Title: Small molecules in raw pear fruit (Pyrus communis, Green Anjou) by negative-mode LC-MS

Green Anjou pears from grocery stores were washed, chopped, freeze-dried and ground, and the powder was analysed by reversed-phase LC-MS in negative ion mode. Pears are known for arbutin, a hydroquinone glucoside, alongside the polyphenols shared with apple.

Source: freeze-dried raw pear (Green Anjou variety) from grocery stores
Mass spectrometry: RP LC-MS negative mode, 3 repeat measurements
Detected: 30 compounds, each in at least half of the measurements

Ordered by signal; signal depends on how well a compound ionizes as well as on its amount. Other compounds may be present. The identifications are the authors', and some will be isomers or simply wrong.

{"molecule": "3,4-Dihydroxybenzoic acid", "seen in": "3/3"}
{"molecule": "Aconitic acid", "seen in": "3/3"}
{"molecule": "Arbutin", "seen in": "3/3"}
{"molecule": "Epicatechin", "seen in": "3/3"}
{"molecule": "2-Methylcitric acid or Homocitric acid", "seen in": "3/3"}
{"molecule": "Coumaroylquinic acid", "seen in": "3/3"}
{"molecule": "4-Hydroxyphenylpyruvic acid", "seen in": "3/3"}
{"molecule": "Catechin", "seen in": "3/3"}
{"molecule": "Pantothenic acid", "seen in": "3/3"}
{"molecule": "Rutin", "seen in": "3/3"}
{"molecule": "Abscisic acid", "seen in": "3/3"}
{"molecule": "Galactosylglycerol", "seen in": "3/3"}
{"molecule": "Digalactosylglycerol (tentative)", "seen in": "3/3"}
{"molecule": "3-Methyl-2-oxopentanoic acid", "seen in": "3/3"}
{"molecule": "cis-Urocanic acid", "seen in": "3/3"}
{"molecule": "Salidroside", "seen in": "3/3"}
{"molecule": "Phosphoethanolamine", "seen in": "3/3"}
{"molecule": "N-Acetylmethionine", "seen in": "3/3"}
{"molecule": "4-Hydroxybenzoic acid", "seen in": "3/3"}
{"molecule": "3-Hydroxyoctanoic acid", "seen in": "3/3"}
{"molecule": "4-Hydroxycinnamic acid", "seen in": "3/3"}
{"molecule": "Phenylpyruvic acid", "seen in": "3/3"}
{"molecule": "Pantoic acid", "seen in": "3/3"}
{"molecule": "Dihydrokaempferol", "seen in": "3/3"}
{"molecule": "N-Acetylphenylalanine", "seen in": "3/3"}
{"molecule": "N-Acetyltyrosine", "seen in": "3/3"}
{"molecule": "N-Acetylisoleucine", "seen in": "3/3"}
{"molecule": "Coumaryl alcohol glucoside", "seen in": "3/3"}
{"molecule": "3-Hydroxyhexanoic acid", "seen in": "3/3"}
{"molecule": "3-(3-Amino-3-carboxypropyl)uridine (tentative)", "seen in": "2/3"}

Arbutin, a characteristic phenolic glucoside of Pyrus, ranks among the strongest signals, together with epicatechin, catechin, coumaroylquinic acid and 3,4-dihydroxybenzoic acid.